== Homo sapiens RAG1, V(D)J recombination-activating protein 1 ==

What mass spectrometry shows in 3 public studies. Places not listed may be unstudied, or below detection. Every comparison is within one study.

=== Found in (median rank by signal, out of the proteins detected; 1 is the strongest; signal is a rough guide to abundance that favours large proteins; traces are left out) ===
  CD8+ T cell clones — rank 1300 of 2800 (1 study)
  NALM-6 cells — rank 3100 of 8100 (1 study)

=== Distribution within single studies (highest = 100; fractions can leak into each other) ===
  COG-LL-355h cells 100, REH cells 81, DND-41 cells 79, SUP-B15 cells 39, down to RPMI-8402 cells 4